# A0A0D9RE60 CAP-ZIP_m domain-containing protein in Chlorocebus sabaeus

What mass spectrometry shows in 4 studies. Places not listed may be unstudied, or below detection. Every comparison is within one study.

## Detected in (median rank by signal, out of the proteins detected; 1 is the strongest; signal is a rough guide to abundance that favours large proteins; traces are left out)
- Vero E6 cells (Chlorocebus sabaeus with Severe acute respiratory syndrome coronavirus 2)	rank 1500 of 4400 (3 studies, 830 to 3100)
- Vero E6 cells	rank 2300 of 5100 (2 studies, 1500 to 3200)
- COS-7 cells	rank 3900 of 7900 (1 study)